Arabidopsis thaliana At1g76160 SKU5 similar 5 [AT1G76160]

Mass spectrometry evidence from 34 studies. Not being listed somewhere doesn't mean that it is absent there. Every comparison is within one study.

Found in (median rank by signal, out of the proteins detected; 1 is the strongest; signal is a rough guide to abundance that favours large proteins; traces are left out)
- leaf epidermis: rank 110 of 3700 (1 study)
- leaf epidermis (Arabidopsis thaliana with Fusarium graminearum): rank 170 of 3600 (1 study)
- root: rank 450 of 7100 (4 studies, 300 to 1100)
- dry seed: rank 450 of 2800 (1 study)
- seedling (Arabidopsis thaliana with Actinacidiphila bryophytorum): rank 450 of 2400 (1 study)
- seedling (Arabidopsis thaliana with Actinacidiphila cocklensis): rank 480 of 2400 (1 study)
- seedling: rank 680 of 4300 (11 studies, middle half 440 to 820)
- whole plant: rank 740 of 4600 (3 studies, 590 to 780)
- rosette: rank 670 of 3800 (3 studies, 630 to 740)
- leaf: rank 630 of 3000 (4 studies, 68 to 1100)
- shoot: rank 920 of 6000 (3 studies, 250 to 1100)
- cultured cells: rank 840 of 3500 (3 studies, 810 to 870)
- cell suspension culture: rank 1200 of 4800 (1 study)
- phyllosphere (Methylobacterium extorquens with Arabidopsis thaliana): rank 1300 of 2200 (1 study)

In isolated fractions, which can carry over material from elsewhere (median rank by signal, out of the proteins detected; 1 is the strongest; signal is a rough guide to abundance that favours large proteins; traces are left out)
- leaf, apoplastic fluid: rank 15 of 1300 (1 study)
- hypocotyl, cytosol: rank 56 of 2900 (1 study)
- rosette, apoplast: rank 47 of 820 (1 study)
- leaf, cell wall: rank 120 of 2300 (1 study)

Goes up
- phosphate vs phosphate-starved [Arabidopsis thaliana suspension cell cultures]: 1.9× (n=4)
- phosphate vs phosphite [Arabidopsis thaliana suspension cell cultures]: 1.6× (n=4)
- cold acclimation vs non-acclimated [apoplastic cell wall-associated proteins extracted with CaCl2 from rosettes of Arabidopsis thaliana accession Col-0]: 2× (n=4)

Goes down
- 72 h white light vs 0 h (etiolated) [whole seedlings of Arabidopsis thaliana Col-0 grown 3 days in the dark]: 1.8× (n=3)
- 96 h white light vs 0 h (etiolated) [whole seedlings of Arabidopsis thaliana Col-0 grown 3 days in the dark]: 2× (n=3)